Ziz (Zizimin, isoform K), Drosophila melanogaster [M9PCG3]

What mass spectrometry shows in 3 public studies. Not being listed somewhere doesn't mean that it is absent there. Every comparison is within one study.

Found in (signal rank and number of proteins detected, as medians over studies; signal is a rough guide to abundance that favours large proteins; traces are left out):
S2R+ cells	no. 1500 of 4200 (1 study)
prepupa	no. 3400 of 6900 (1 study)
larva	no. 2900 of 5000 (1 study)

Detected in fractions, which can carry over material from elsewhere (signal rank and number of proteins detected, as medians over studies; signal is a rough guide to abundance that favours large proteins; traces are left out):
S2 cells, lipid droplets	no. 1100 of 4100 (1 study)